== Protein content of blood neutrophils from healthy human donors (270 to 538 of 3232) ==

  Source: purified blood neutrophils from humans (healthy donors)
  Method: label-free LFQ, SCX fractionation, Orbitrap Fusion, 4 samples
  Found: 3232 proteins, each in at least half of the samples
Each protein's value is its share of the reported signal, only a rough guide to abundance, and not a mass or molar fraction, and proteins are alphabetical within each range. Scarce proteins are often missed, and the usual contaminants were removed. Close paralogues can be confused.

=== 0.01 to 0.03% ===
  ACAP2
  ACLY
  ADD1
  ADD3
  AGL
  AIF1
  AK2
  ALDOC
  ANXA7
  AP2A1
  AP2B1
  APEX1
  APRT
  ARAP1
  ARF4
  ARF5
  ARHGAP25
  ARHGAP4
  ARHGAP45
  ARHGAP9
  ARHGEF1
  ARL6IP5
  ASAH1
  ATG3
  ATP6V0A1
  ATP6V1A
  ATP6V1B2
  ATP6V1G1
  B2M
  BCAP31
  BID
  BST1
  C5AR1
  CAB39
  CAND1
  CAPNS1
  CAPZA2
  CAST
  CBX3
  CCDC88B
  CCT2
  CCT3
  CCT4
  CCT5
  CCT6A
  CCT7
  CCT8
  CD47
  CDC37
  CEACAM1
  CEACAM6
  CEACAM8
  CHMP4B
  CKAP4
  COPA
  COPB1
  COPB2
  CORO1C
  CORO7
  CPNE1
  CPPED1
  CS
  CSK
  CTSS
  CTSZ
  CYBA
  CYP4F3/CYP4F2
  DCTN1
  DDX17
  DDX39B
  DEF6
  DEK
  DHRS7
  DHX9
  DIAPH1
  DNAJC13
  DNM2
  DOCK8
  EEF1D
  EEF1G
  EIF4A1
  EIF5A/EIF5AL1
  ELMO1
  ERO1A
  EZR
  FABP5
  FAM98B
  FCGR3B
  FLII
  GANAB
  GBE1
  GGCT
  GNG2
  GRB2
  GSR
  GYS1
  H1-3
  HADHA
  HADHB
  HBA1
  HBB
  HCK
  HK1
  HLA-C
  HNRNPA1/HNRNPA1L2
  HNRNPA3
  HNRNPD
  HNRNPH1
  HNRNPL
  HNRNPUL2
  HPRT1
  HSD17B11
  HSD17B12
  HSPA4
  IDH1
  IDH2
  IFITM2
  IGHG1
  IL16
  IMPA2
  IMPDH2
  INPP5D
  IRAG2
  LAMP1
  LAMP2
  LGALS3
  LMNB2
  LYN
  MAPK1
  MAPK14
  MAPRE1
  MARCKS
  MCEMP1
  MDH2
  ME2
  MME
  MS4A3
  MTHFD1
  MTPN
  MYH14
  MYL1/MYL3
  MYO18A
  MYO1G
  NAPA
  NAPRT
  NBEAL2
  NCKAP1L
  NIBAN1
  NLRC4
  NME2
  NPC2
  NPEPPS
  NSF
  NUMA1
  ORM1
  PA2G4
  PACSIN2
  PADI2
  PAFAH1B1
  PAK2
  PCMT1
  PDIA4
  PDIA6
  PEBP1
  PGLS
  PGLYRP1
  PLCB2
  PLCG2
  PPP1CA
  PPP1R12A
  PRAM1
  PRDX3
  PREX1
  PRKAR1A
  PRKCD
  PSAP
  PSMA1
  PSMA4
  PSMA5
  PSMA7
  PSME2
  PTBP1
  PTK2B
  PTMA
  PTPRJ
  PTX3
  QSOX1
  RAB11FIP1
  RAB14
  RAB18
  RAB1B
  RAB21
  RAB2A
  RAB31
  RAB32
  RAB44
  RAB5B
  RAB8A
  RALB
  RALY
  RBMX
  RCSD1
  RETN
  RNPEP
  ROCK1
  RP2
  RPN2
  RTN3
  RTN4
  SARNP
  SDCBP
  SEC22B
  SEPTIN9
  SERPINB6
  SFPQ
  SH3BGRL
  SH3BGRL3
  SH3KBP1
  SIGLEC5
  SIRPA
  SLC25A3
  SLC25A5
  SLC2A3/SLC2A14
  SLK
  SMC1A
  SMC3
  SMCHD1
  SNAP23
  SNRPD2
  SOD2
  SQOR
  SRSF1
  STAT3
  STBD1
  STIP1
  STK10
  STK4
  STX7
  SULT1A1/SULT1A2
  SUMO2
  SUN2
  SYK
  TCN1
  TCP1
  TMOD3
  TMPO
  TMSB4X
  TPD52L2
  TPR
  TSNAX
  TSPO
  TUBA4A
  TUFM
  TWF2
  TYMP
  UBE2N
  UGGT1
  UNC13D
  VAMP3
  VAMP8
  VAV1
  VNN2
  VPS35
  WARS1
  WAS
  XPO1
  XRCC5
  YWHAG
  YWHAQ